**atpA – ATP synthase subunit alpha, Staphylococcus aureus [Q2FWE8]**

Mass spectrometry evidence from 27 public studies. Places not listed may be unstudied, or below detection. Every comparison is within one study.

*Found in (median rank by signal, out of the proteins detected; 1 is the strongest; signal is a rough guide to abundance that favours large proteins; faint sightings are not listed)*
cultured cells | rank 60 of 1300 (22 studies, middle half 41 to 80)

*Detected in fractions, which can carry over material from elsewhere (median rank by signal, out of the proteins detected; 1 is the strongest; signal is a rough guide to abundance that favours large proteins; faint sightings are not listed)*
cultured cells, cytoplasm | rank 75 of 730 (1 study)
cultured cells, insoluble fraction | rank 73 of 600 (1 study)
cultured cells, culture medium | rank 160 of 1000 (2 studies, 140 to 170)
cultured cells, cell surface | rank 140 of 560 (3 studies, 110 to 150)

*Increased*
Staphylococcus aureus USA300 JE2 transposon mutants grown overnight in Todd Hewitt broth | Stk1 (pknB) disruption vs control sdrE disruption | 1.6× (n=4)
Staphylococcus aureus NCTC 8325 bacteria adhered to 3D-printed Ti-6Al-4V ELI surfaces for 8 h | TiO2 nanotube surface vs plain 3D-printed titanium surface | 2.4× (n=3)

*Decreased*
S. aureus Newman cultured in TSB | crizotinib (0.5x MIC, 2 h) vs untreated | 1.8× (n=3)
secreted proteins from Staphylococcus aureus USA300 LAC cultures grown in TSB | 6 h vs 3 h of growth | 2× (n=4)
secreted proteins from Staphylococcus aureus USA300 LAC cultures grown in TSB | 16 h vs 3 h of growth | 7.5× (n=4)
Staphylococcus aureus USA300 JE2 cultures in BHI broth | cefazolin (16 µg/mL) vs untreated | 1.6× (n=3)
Staphylococcus aureus JE2 (MRSA) cultures grown on agar | growth in milk vs growth on BHI | 1.6× (n=5)
Staphylococcus aureus JE2 (MRSA) cultures grown on agar | growth in milk vs growth on bovine serum | 1.7× (n=5)